== lasT (Uncharacterized tRNA/rRNA methyltransferase LasT) in Escherichia coli ==

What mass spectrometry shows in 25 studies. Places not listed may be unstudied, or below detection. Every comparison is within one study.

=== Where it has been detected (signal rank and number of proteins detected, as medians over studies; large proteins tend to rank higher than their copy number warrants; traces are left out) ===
cultured cells (Escherichia coli with Escherichia virus T7)  rank 1100 of 2700 (1 study)
biofilm  rank 1100 of 2400 (1 study)
cultured cells  rank 1300 of 2100 (20 studies, middle half 1200 to 1400)
cultured cells (Escherichia coli with Escherichia phage hildybeyeler)  rank 1600 of 2400 (1 study)

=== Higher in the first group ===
aerobic vs anaerobic growth, wild type, in Escherichia coli K-12 MG1655 cells grown in MOPS glucose minimal medium: 1.9-fold (n=3)
miaA deletion vs wild type, in extraintestinal pathogenic Escherichia coli strain UTI89 grown in LB to mid-log phase: 1.6-fold (n=3)
nitroxoline-resistant mutant M1 vs wild type, in Escherichia coli ATCC 25922 grown to early stationary phase in Mueller-Hinton broth: 6.5-fold (n=4)
nitroxoline-resistant mutant M10 vs wild type, in Escherichia coli ATCC 25922 grown to early stationary phase in Mueller-Hinton broth: 6.5-fold (n=4)

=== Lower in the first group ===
fur deletion vs wild type, anaerobic growth, in uropathogenic Escherichia coli CFT073 cells grown in MOPS glucose minimal medium: 1.9-fold (n=3)